Title: SCO5629 ATP /GTP-binding protein in Streptomyces coelicolor

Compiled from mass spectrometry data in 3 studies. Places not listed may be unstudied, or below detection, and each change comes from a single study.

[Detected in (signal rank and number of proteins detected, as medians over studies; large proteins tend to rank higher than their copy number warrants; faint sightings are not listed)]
cultured cells [no. 850 of 2000 (3 studies, 640 to 1100)]

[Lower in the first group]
strain 2H1I vs wild type — Streptomyces coelicolor colonies grown on SFM agar — 2.5x (n=3)
strain 9H1A vs wild type — Streptomyces coelicolor colonies grown on SFM agar — 2.1x (n=3)